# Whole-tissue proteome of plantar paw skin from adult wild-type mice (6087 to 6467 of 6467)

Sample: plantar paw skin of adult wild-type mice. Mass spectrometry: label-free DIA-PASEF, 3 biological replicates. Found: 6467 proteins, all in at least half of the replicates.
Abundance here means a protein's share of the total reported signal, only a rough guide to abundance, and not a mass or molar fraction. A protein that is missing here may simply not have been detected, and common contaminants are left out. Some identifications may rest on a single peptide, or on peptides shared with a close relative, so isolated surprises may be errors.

gene,name,share (ppm),found_in
Bap18,,7.6,2/3
Sppl3,Signal peptide peptidase-like 3,7.6,2/3
Gdap1l1,Ganglioside-induced differentiation-associated protein 1-like 1,7.6,3/3
Dvl1,Segment polarity protein dishevelled homolog DVL-1,7.6,3/3
Lrrc8c,Volume-regulated anion channel subunit LRRC8C,7.6,2/3
Trim65,E3 ubiquitin-protein ligase TRIM65,7.6,3/3
Slc38a2,Sodium-coupled neutral amino acid symporter 2,7.6,3/3
Kin,DNA/RNA-binding protein KIN17,7.5,3/3
Szrd1,SUZ RNA-binding domain-containing,7.5,3/3
Cop1,E3 ubiquitin-protein ligase COP1,7.5,3/3
Tmem175,Endosomal/lysosomal proton channel TMEM175,7.5,3/3
Lias,"Lipoyl synthase, mitochondrial",7.5,3/3
Ppm1l,Protein phosphatase 1L,7.5,2/3
Atp11a,Phospholipid-transporting ATPase IH,7.5,3/3
Cryzl2,Quinone oxidoreductase-like protein 2,7.5,3/3
Rxrb,Retinoic acid receptor RXR-beta,7.5,2/3
Siglec1,Sialoadhesin,7.5,3/3
Nfkbib,NF-kappa-B inhibitor beta,7.5,3/3
Snap47,Synaptosomal-associated protein 47,7.5,3/3
Gramd1c,Protein Aster-C,7.4,3/3
Rnpepl1,Aminopeptidase RNPEPL1,7.4,3/3
Nubpl,Iron-sulfur cluster transfer protein NUBPL,7.4,3/3
Abcc5,ATP-binding cassette sub-family C member 5,7.4,3/3
Smyd2,N-lysine methyltransferase SMYD2,7.4,3/3
Tenm4,Teneurin-4,7.4,3/3
Scd3,Acyl-CoA desaturase 3,7.4,2/3
Gmip,GEM-interacting protein,7.4,3/3
Pals1,Protein PALS1,7.4,3/3
Senp7,Sentrin-specific protease 7,7.4,3/3
Plcl1,Inactive phospholipase C-like protein 1,7.4,3/3
Ecd,Protein ecdysoneless homolog,7.4,3/3
Kdm2b,Lysine-specific demethylase 2B,7.4,2/3
B4gat1,"Beta-1,4-glucuronyltransferase 1",7.4,3/3
Lyplal1,Lysophospholipase-like protein 1,7.4,3/3
Ccdc97,Coiled-coil domain-containing protein 97,7.3,3/3
Fpgs,"Folylpolyglutamate synthase, mitochondrial",7.3,3/3
Tbc1d20,TBC1 domain family member 20,7.3,3/3
Gnpat,Dihydroxyacetone phosphate acyltransferase,7.3,3/3
Acsf3,"Malonate--CoA ligase ACSF3, mitochondrial",7.3,3/3
Slc7a6os,Probable RNA polymerase II nuclear localization protein SLC7A6OS,7.3,2/3
Slc22a23,Solute carrier family 22 member 23,7.3,3/3
Plekhg6,Pleckstrin homology domain-containing family G member 6,7.3,3/3
Cntnap2,Contactin-associated protein-like 2,7.3,3/3
Polr3f,DNA-directed RNA polymerase III subunit RPC6,7.3,3/3
Hmbox1,Homeobox-containing protein 1,7.3,3/3
Dym,Dymeclin,7.3,3/3
Smad3,Mothers against decapentaplegic homolog 3,7.2,2/3
F8a1,40-kDa huntingtin-associated protein,7.2,3/3
Cgas,Cyclic GMP-AMP synthase,7.2,3/3
Grb10,Growth factor receptor-bound protein 10,7.2,3/3
Sfswap,"Splicing factor, suppressor of white-apricot homolog",7.2,3/3
Uros,Uroporphyrinogen-III synthase,7.2,3/3
Fkbp14,Peptidyl-prolyl cis-trans isomerase FKBP14,7.2,2/3
Zyg11b,Protein zyg-11 homolog B,7.2,3/3
Glod5,Glyoxalase domain-containing protein 5,7.2,2/3
Adgra2,Adhesion G protein-coupled receptor A2,7.2,3/3
Asap2,"Arf-GAP with SH3 domain, ANK repeat and PH domain-containing protein 2",7.2,3/3
Lipt1,"Lipoyl amidotransferase LIPT1, mitochondrial",7.2,3/3
Pex7,Peroxisomal targeting signal 2 receptor,7.1,3/3
Pde4dip,Myomegalin,7.1,3/3
Ap5z1,AP-5 complex subunit zeta-1,7.1,3/3
Asah2,Neutral ceramidase,7.1,2/3
Ltbp1,Latent-transforming growth factor beta-binding protein 1,7.1,3/3
Chuk,Inhibitor of nuclear factor kappa-B kinase subunit alpha,7.1,3/3
Snx14,Sorting nexin-14,7.1,3/3
Tpgs1,Tubulin polyglutamylase complex subunit 1,7.1,3/3
Pacs2,Phosphofurin acidic cluster sorting protein 2,7.1,3/3
Slc30a1,Proton-coupled zinc antiporter SLC30A1,7.1,3/3
Cldn7,Claudin-7,7.1,3/3
Abi3,ABI gene family member 3,7.1,3/3
Ddx59,Probable ATP-dependent RNA helicase DDX59,7,3/3
Tet3,Methylcytosine dioxygenase TET3,7,3/3
Haghl,Hydroxyacylglutathione hydrolase-like protein,7,3/3
Hdac5,Histone deacetylase 5,7,3/3
Echdc2,"Enoyl-CoA hydratase domain-containing protein 2, mitochondrial",7,3/3
C2cd2l,Phospholipid transfer protein C2CD2L,7,2/3
Rab30,Ras-related protein Rab-30,7,3/3
Htra1,Serine protease HTRA1,7,3/3
Slc25a33/Slc25a36,Solute carrier family 25 member 33,7,3/3
Spp2,Secreted phosphoprotein 24,7,3/3
Znf609,Zinc finger protein 609,7,3/3
Als2cl,ALS2 C-terminal-like protein,7,3/3
Crtc3,CREB-regulated transcription coactivator 3,6.9,3/3
Galnt6,Polypeptide N-acetylgalactosaminyltransferase 6,6.9,3/3
Dab2ip,Disabled homolog 2-interacting protein,6.9,3/3
Polr3d,DNA-directed RNA polymerase III subunit RPC4,6.9,3/3
Tgfbrap1,Transforming growth factor-beta receptor-associated protein 1,6.9,2/3
Tefm,"Transcription elongation factor, mitochondrial",6.9,3/3
Znf687,Zinc finger protein 687,6.9,3/3
Pex6,Peroxisomal ATPase PEX6,6.9,3/3
Aldh1a3,Retinaldehyde dehydrogenase 3,6.9,3/3
Nod1,Nucleotide-binding oligomerization domain-containing protein 1,6.8,2/3
Speg,Striated muscle-specific serine/threonine-protein kinase,6.8,3/3
Cip2a,Protein CIP2A,6.8,3/3
Alkbh6,Probable RNA/DNA demethylase ALKBH6,6.8,3/3
Radil,Ras-associating and dilute domain-containing protein,6.8,3/3
Ggt5,Glutathione hydrolase 5 proenzyme,6.8,3/3
Slc25a46,Mitochondrial outer membrane protein SLC25A46,6.8,3/3
Mtr,Methionine synthase,6.8,3/3
Smc5,Structural maintenance of chromosomes protein 5,6.8,3/3
Ythdc2,3'-5' RNA helicase YTHDC2,6.8,3/3
Txlnb,Beta-taxilin,6.8,3/3
Frmd4a,FERM domain-containing protein 4A,6.8,3/3
Was,Actin nucleation-promoting factor WAS,6.8,3/3
Ncoa2,Nuclear receptor coactivator 2,6.8,3/3
Ginm1,Glycoprotein integral membrane protein 1,6.8,3/3
Vav3,Guanine nucleotide exchange factor VAV3,6.8,3/3
Setd6,N-lysine methyltransferase SETD6,6.7,3/3
Leprot,Leptin receptor gene-related protein,6.7,2/3
Cdh2,Cadherin-2,6.7,3/3
Hdac8,Histone deacetylase 8,6.7,2/3
Slc35f2,Solute carrier family 35 member F2,6.7,2/3
Gria2,Glutamate receptor 2,6.7,3/3
P3h3,Prolyl 3-hydroxylase 3,6.6,2/3
Nrde2,Nuclear exosome regulator NRDE2,6.6,3/3
Tbp,TATA-box-binding protein,6.6,3/3
Afap1,Actin filament-associated protein 1,6.6,3/3
Rora,Nuclear receptor ROR-alpha,6.6,3/3
Nnmt,Nicotinamide N-methyltransferase,6.6,2/3
Amotl2,Angiomotin-like protein 2,6.6,3/3
Qrsl1,"Glutamyl-tRNA(Gln) amidotransferase subunit A, mitochondrial",6.6,3/3
Hif1an,Hypoxia-inducible factor 1-alpha inhibitor,6.6,3/3
Ptpn14,Tyrosine-protein phosphatase non-receptor type 14,6.6,2/3
Pcdhga4,Protocadherin gamma-A4,6.6,3/3
Mdfi,MyoD family inhibitor,6.5,3/3
N4bp3,NEDD4-binding protein 3,6.5,2/3
Igfbp2,Insulin-like growth factor-binding protein 2,6.5,2/3
Ptprs,Receptor-type tyrosine-protein phosphatase S,6.5,3/3
Hfe,Hereditary hemochromatosis protein homolog,6.5,2/3
Ap4e1,AP-4 complex subunit epsilon-1,6.5,3/3
Celsr3,Cadherin EGF LAG seven-pass G-type receptor 3,6.5,3/3
Rgcc,Regulator of cell cycle RGCC,6.5,3/3
Dpysl4,Dihydropyrimidinase-related protein 4,6.5,3/3
Taf8,Transcription initiation factor TFIID subunit 8,6.5,3/3
Retreg1,Reticulophagy regulator 1,6.5,2/3
Itgax,Integrin alpha-X,6.4,3/3
Peli1,E3 ubiquitin-protein ligase pellino homolog 1,6.4,3/3
Mea1,Male-enhanced antigen 1,6.4,2/3
Crtc2,CREB-regulated transcription coactivator 2,6.4,3/3
Thap11,THAP domain-containing protein 11,6.4,2/3
Irs1,Insulin receptor substrate 1,6.4,3/3
Wdr54,WD repeat-containing protein 54,6.3,3/3
Tmem222,Transmembrane protein 222,6.3,3/3
Myo1f,Unconventional myosin-If,6.3,3/3
Rfx3,Transcription factor RFX3,6.3,2/3
Ltbp2,Latent-transforming growth factor beta-binding protein 2,6.3,3/3
Nectin2,Nectin-2,6.3,3/3
Gse1,Genetic suppressor element 1,6.3,3/3
Mrps18a,Large ribosomal subunit protein mL66,6.3,2/3
Prkrip1,PRKR-interacting protein 1,6.3,3/3
Frem1,FRAS1-related extracellular matrix protein 1,6.3,3/3
Idua,Alpha-L-iduronidase,6.2,2/3
Slc49a4,Solute carrier family 49 member 4,6.2,2/3
Ulk1,Serine/threonine-protein kinase ULK1,6.1,3/3
Itfg2,KICSTOR complex protein ITFG2,6.1,2/3
Spen,Msx2-interacting protein,6.1,3/3
Arid2,AT-rich interactive domain-containing protein 2,6.1,3/3
Gvin1,Interferon-induced very large GTPase 1,6.1,3/3
Herc2,E3 ubiquitin-protein ligase HERC2,6.1,3/3
Lin54,Protein lin-54 homolog,6.1,3/3
Riok2,Serine/threonine-protein kinase RIO2,6,3/3
Fem1b,Protein fem-1 homolog B,6,3/3
Rassf5,Ras association domain-containing protein 5,6,2/3
Inpp5d,"Phosphatidylinositol 3,4,5-trisphosphate 5-phosphatase 1",6,3/3
Bmpr1a,Bone morphogenetic protein receptor type-1A,6,2/3
Znf740,Zinc finger protein 740,6,3/3
Abcc3,ATP-binding cassette sub-family C member 3,6,3/3
Gmeb2,Glucocorticoid modulatory element-binding protein 2,6,3/3
Polr3e,DNA-directed RNA polymerase III subunit RPC5,5.9,3/3
Lrp4,Low-density lipoprotein receptor-related protein 4,5.9,3/3
R3hcc1,R3H and coiled-coil domain-containing protein 1,5.9,2/3
Loxl2,Lysyl oxidase homolog 2,5.9,3/3
Gpn3,GPN-loop GTPase 3,5.9,3/3
Coq7,"NADPH-dependent 3-demethoxyubiquinone 3-hydroxylase, mitochondrial",5.9,3/3
Uimc1,BRCA1-A complex subunit RAP80,5.9,2/3
Phc2,Polyhomeotic-like protein 2,5.8,2/3
Epg5,Ectopic P granules protein 5 homolog,5.8,3/3
Rif1,Telomere-associated protein RIF1,5.8,3/3
Rab28,Ras-related protein Rab-28,5.8,3/3
Als2,Alsin,5.7,2/3
Otud7b,OTU domain-containing protein 7B,5.7,2/3
Slc35e1,Solute carrier family 35 member E1,5.7,2/3
Wdhd1,WD repeat and HMG-box DNA-binding protein 1,5.7,2/3
Znf652,Zinc finger protein 652,5.7,2/3
Btg1,Protein BTG1,5.7,2/3
Pot1,Protection of telomeres protein 1,5.7,3/3
Snapin,SNARE-associated protein Snapin,5.7,3/3
Dis3l,DIS3-like exonuclease 1,5.7,3/3
Xpa,DNA repair protein complementing XP-A cells homolog,5.7,3/3
Arhgap42,Rho GTPase-activating protein 42,5.6,3/3
Ppp1r14a,Protein phosphatase 1 regulatory subunit 14A,5.6,2/3
Atad2,ATPase family AAA domain-containing protein 2,5.6,3/3
Cpeb4,Cytoplasmic polyadenylation element-binding protein 4,5.6,3/3
Arl6ip4,ADP-ribosylation factor-like protein 6-interacting protein 4,5.6,3/3
Cdca8,Borealin,5.6,3/3
Mfsd9,Major facilitator superfamily domain-containing protein 9,5.6,3/3
Add2,Beta-adducin,5.6,3/3
Tmem259,Membralin,5.6,2/3
Phf2,Lysine-specific demethylase PHF2,5.6,2/3
Septin3,Neuronal-specific septin-3,5.6,2/3
Slbp,Histone RNA hairpin-binding protein,5.6,2/3
Homer3,Homer protein homolog 3,5.5,2/3
Tmem164,Transmembrane protein 164,5.5,3/3
Sirt1,NAD-dependent protein deacetylase sirtuin-1,5.5,2/3
Prr12,Proline-rich protein 12,5.5,3/3
Mars2,"Methionine--tRNA ligase, mitochondrial",5.5,3/3
Rreb1,Ras-responsive element-binding protein 1,5.4,3/3
Mef2d,Myocyte-specific enhancer factor 2D,5.4,2/3
Nsmce3,Non-structural maintenance of chromosomes element 3 homolog,5.4,2/3
Stard3nl,STARD3 N-terminal-like protein,5.4,2/3
Atm,Serine-protein kinase ATM,5.4,3/3
Setd1b,Histone-lysine N-methyltransferase SETD1B,5.4,2/3
Ndufaf4,NADH dehydrogenase [ubiquinone] 1 alpha subcomplex assembly factor 4,5.4,2/3
Brd9,Bromodomain-containing protein 9,5.4,2/3
Daxx,Death domain-associated protein 6,5.4,2/3
Cfap410,Cilia- and flagella-associated protein 410,5.3,2/3
Abraxas1,BRCA1-A complex subunit Abraxas 1,5.3,3/3
Abhd17b,Alpha/beta hydrolase domain-containing protein 17B,5.3,2/3
Angel2,Protein angel homolog 2,5.3,2/3
Arl13b,ADP-ribosylation factor-like protein 13B,5.3,2/3
Nkiras2,NF-kappa-B inhibitor-interacting Ras-like protein 2,5.3,3/3
Lpin1,Phosphatidate phosphatase LPIN1,5.3,3/3
Uox,Uricase,5.3,3/3
Casp9,Caspase-9,5.3,2/3
Plpp2,Phospholipid phosphatase 2,5.3,2/3
Wdsub1,"WD repeat, SAM and U-box domain-containing protein 1",5.2,3/3
Ripor1,Rho family-interacting cell polarization regulator 1,5.2,3/3
Cdk5rap2,CDK5 regulatory subunit-associated protein 2,5.2,2/3
Rlim,E3 ubiquitin-protein ligase RLIM,5.2,3/3
Rc3h1,Roquin-1,5.2,3/3
Hmg20b,SWI/SNF-related matrix-associated actin-dependent regulator of chromatin subfamily E member 1-related,5.2,3/3
Nkpd1,NTPase KAP family P-loop domain-containing protein 1,5.2,3/3
Lyst,Lysosomal-trafficking regulator,5.2,3/3
Eapp,E2F-associated phosphoprotein,5.2,2/3
Nbn,Nibrin,5.2,2/3
Sms,Spermine synthase,5.2,3/3
Efcab14,EF-hand calcium-binding domain-containing protein 14,5.1,2/3
Rnf13,E3 ubiquitin-protein ligase RNF13,5.1,3/3
Ddx49,Probable ATP-dependent RNA helicase DDX49,5.1,3/3
Dpep2,Dipeptidase 2,5.1,3/3
Antkmt,Adenine nucleotide translocase lysine N-methyltransferase,5.1,2/3
Ino80,Chromatin-remodeling ATPase INO80,5.1,2/3
Zfand1,AN1-type zinc finger protein 1,5.1,2/3
Rfxap,Regulatory factor X-associated protein,5.1,3/3
Dlx3,Homeobox protein DLX-3,5.1,2/3
Slc30a6,Zinc transporter 6,5.1,3/3
Gjb2,Gap junction beta-2 protein,5.1,2/3
Rbl1,Retinoblastoma-like protein 1,5.1,3/3
Slc30a5,Proton-coupled zinc antiporter SLC30A5,5.1,3/3
Lrrc25,Leucine-rich repeat-containing protein 25,5.1,3/3
Nova1,RNA-binding protein Nova-1,5.1,3/3
Tcf20,Transcription factor 20,5,2/3
Tfeb,Transcription factor EB,5,3/3
Pip5k1a,Phosphatidylinositol 4-phosphate 5-kinase type-1 alpha,5,3/3
Znf668,Zinc finger protein 668,5,3/3
Hcfc2,Host cell factor 2,4.9,3/3
Rad18,E3 ubiquitin-protein ligase RAD18,4.9,3/3
Rerg,Ras-related and estrogen-regulated growth inhibitor,4.9,2/3
Uvssa,UV-stimulated scaffold protein A,4.9,3/3
Piezo1,Piezo-type mechanosensitive ion channel component 1,4.9,3/3
Plcb1,"1-phosphatidylinositol 4,5-bisphosphate phosphodiesterase beta-1",4.9,2/3
Cyp2e1,Cytochrome P450 2E1,4.9,2/3
Gemin6,Gem-associated protein 6,4.9,3/3
Ciao2b,Cytosolic iron-sulfur assembly component 2B,4.8,3/3
Mttp,Microsomal triglyceride transfer protein large subunit,4.8,3/3
Atp11c,Phospholipid-transporting ATPase 11C,4.8,3/3
Ptcd2,"Pentatricopeptide repeat-containing protein 2, mitochondrial",4.8,2/3
Eepd1,Endonuclease/exonuclease/phosphatase family domain-containing protein 1,4.8,2/3
Frs2,Fibroblast growth factor receptor substrate 2,4.8,3/3
Slc25a40,Mitochondrial glutathione transporter SLC25A40,4.8,3/3
Col11a2,Collagen alpha-2(XI) chain,4.8,2/3
Parp14,Protein mono-ADP-ribosyltransferase PARP14,4.7,2/3
Mknk1,MAP kinase-interacting serine/threonine-protein kinase 1,4.7,2/3
Fam110a,Protein FAM110A,4.7,2/3
Nbea,Neurobeachin,4.7,3/3
Fam3c,Protein FAM3C,4.7,2/3
Slc35a1,CMP-sialic acid transporter,4.6,3/3
Ext2,Exostosin-2,4.6,3/3
Slc31a2,Protein SLC31A2,4.6,3/3
Rabl3,Rab-like protein 3,4.5,2/3
Tjap1,Tight junction-associated protein 1,4.5,2/3
Scgb2b2,Secretoglobin family 2B member 2,4.5,2/3
Ski,Ski oncogene,4.5,3/3
Akap1,"A-kinase anchor protein 1, mitochondrial",4.5,3/3
Fam120b,Constitutive coactivator of peroxisome proliferator-activated receptor gamma,4.5,3/3
Podxl,Podocalyxin,4.5,2/3
Nme7,Nucleoside diphosphate kinase homolog 7,4.4,2/3
Ripk2,Receptor-interacting serine/threonine-protein kinase 2,4.4,3/3
Dok1,Docking protein 1,4.4,2/3
Nf2,Merlin,4.4,2/3
Sp3,Transcription factor Sp3,4.3,3/3
Ttf2,Transcription termination factor 2,4.3,2/3
Rbm15b,Putative RNA-binding protein 15B,4.3,3/3
Slfn5,Schlafen family member 5,4.3,2/3
Ap4s1,AP-4 complex subunit sigma-1,4.2,3/3
Peak1,Inactive tyrosine-protein kinase PEAK1,4.2,3/3
Rybp,RING1 and YY1-binding protein,4.2,3/3
Naa40,N-alpha-acetyltransferase 40,4.2,2/3
Rad51ap1,RAD51-associated protein 1,4.2,2/3
Ier3ip1,Immediate early response 3-interacting protein 1,4.2,2/3
Srfbp1,Serum response factor-binding protein 1,4.1,3/3
B4galt5,"Beta-1,4-galactosyltransferase 5",4.1,3/3
Pak3,Serine/threonine-protein kinase PAK 3,4.1,3/3
Glt8d1,Glycosyltransferase 8 domain-containing protein 1,4.1,3/3
Rab29,Ras-related protein Rab-7L1,4.1,2/3
Mfsd14b,Hippocampus abundant transcript-like protein 1,4.1,3/3
Marf1,Meiosis regulator and mRNA stability factor 1,4.1,3/3
Tsen34,tRNA-splicing endonuclease subunit Sen34,4.1,3/3
Ift140,Intraflagellar transport protein 140 homolog,4.1,2/3
Fzd2/Fzd7,Frizzled-2,4,2/3
Fgd4,"FYVE, RhoGEF and PH domain-containing protein 4",4,3/3
Tfdp1,Transcription factor Dp-1,4,3/3
Blnk,B-cell linker protein,3.9,2/3
Yeats2,YEATS domain-containing protein 2,3.9,3/3
Tada3,Transcriptional adapter 3,3.9,3/3
Tmem260,Protein O-mannosyl-transferase TMEM260,3.9,2/3
Prelid3b,PRELI domain containing protein 3B,3.8,2/3
Bnip2,BCL2/adenovirus E1B 19 kDa protein-interacting protein 2,3.8,2/3
Gpatch11,G patch domain-containing protein 11,3.8,3/3
Sorl1,Sortilin-related receptor,3.7,2/3
Hps6,BLOC-2 complex member HPS6,3.7,2/3
Zbtb20,Zinc finger and BTB domain-containing protein 20,3.7,3/3
Gins1,DNA replication complex GINS protein PSF1,3.7,2/3
Plekhg3,Pleckstrin homology domain-containing family G member 3,3.7,3/3
Ap4b1,AP-4 complex subunit beta-1,3.7,3/3
Pdzd8,PDZ domain-containing protein 8,3.7,2/3
Mrps17,Small ribosomal subunit protein uS17m,3.6,2/3
Pglyrp3,Peptidoglycan recognition protein 3,3.6,2/3
Sema4a,Semaphorin-4A,3.5,3/3
Sting1,Stimulator of interferon genes protein,3.4,3/3
Racgap1,Rac GTPase-activating protein 1,3.4,2/3
Asxl2,Putative Polycomb group protein ASXL2,3.4,3/3
Mblac2,Acyl-coenzyme A thioesterase MBLAC2,3.4,2/3
Arid5b,AT-rich interactive domain-containing protein 5B,3.4,2/3
Pcnx3,Pecanex-like protein 3,3.4,2/3
Coil,Coilin,3.3,2/3
Stambpl1,AMSH-like protease,3.3,2/3
Ifrd1,Interferon-related developmental regulator 1,3.3,2/3
Nsmaf,Protein FAN,3.2,2/3
Rapgef2,Rap guanine nucleotide exchange factor 2,3.2,2/3
Narf,Nuclear prelamin A recognition factor,3.2,2/3
Fbxo10,F-box only protein 10,3.2,2/3
Eral1,"GTPase Era, mitochondrial",3.2,3/3
Lin9,Protein lin-9 homolog,3.2,2/3
Zbtb7b,Zinc finger and BTB domain-containing protein 7B,3.2,2/3
Ufsp1,Ufm1-specific protease 1,3.2,2/3
Dhps,Deoxyhypusine synthase,3.2,2/3
Mfsd14a,Hippocampus abundant transcript 1 protein,3.1,2/3
Rnf6,E3 ubiquitin-protein ligase RNF6,3.1,2/3
Kdelr1/Kdelr2,ER lumen protein-retaining receptor 1,3,2/3
Map3k1,Mitogen-activated protein kinase kinase kinase 1,3,3/3
Ncoa6,Nuclear receptor coactivator 6,3,2/3
Epm2a,Laforin,2.9,2/3
Nudt8,Mitochondrial coenzyme A diphosphatase NUDT8,2.9,2/3
Gria3,Glutamate receptor 3,2.9,3/3
Nnt,"NAD(P) transhydrogenase, mitochondrial",2.9,2/3
Paxip1,PAX-interacting protein 1,2.9,2/3
Rfesd,Rieske domain-containing protein,2.9,2/3
Pcnx4,Pecanex-like protein 4,2.8,2/3
Mon1b,Vacuolar fusion protein MON1 homolog B,2.7,2/3
Ap3b2,AP-3 complex subunit beta-2,2.7,2/3
Inava,Innate immunity activator protein,2.7,2/3
Csgalnact2,Chondroitin sulfate N-acetylgalactosaminyltransferase 2,2.7,2/3
Rubcn,Run domain Beclin-1-interacting and cysteine-rich domain-containing protein,2.7,2/3
Stk11ip,Serine/threonine-protein kinase 11-interacting protein,2.6,2/3
Scnm1,Sodium channel modifier 1,2.6,2/3
Cnot6,CCR4-NOT transcription complex subunit 6,2.4,3/3
Ptbp2,Polypyrimidine tract-binding protein 2,2.3,2/3
Gtpbp3,"5-taurinomethyluridine-[tRNA] synthase subunit GTPB3, mitochondrial",2.3,2/3
Stx3,Syntaxin-3,2.2,2/3
Samd1,Sterile alpha motif domain-containing protein 1,2.1,2/3
Syde1,Rho GTPase-activating protein SYDE1,2.1,2/3
Ptprn2,Receptor-type tyrosine-protein phosphatase N2,1.9,2/3
Rgs10,Regulator of G-protein signaling 10,1.8,2/3
Ttc26,,1.8,2/3
Irf5,Interferon regulatory factor 5,1.8,2/3
Cracr2b,EF-hand calcium-binding domain-containing protein 4A,1.7,2/3
Mthfr,Methylenetetrahydrofolate reductase (NADPH),1.7,2/3
Tsc1,Hamartin,1.6,2/3
Slc36a4,Neutral amino acid uniporter 4,1.3,2/3
Cbx6,Chromobox protein homolog 6,1.1,2/3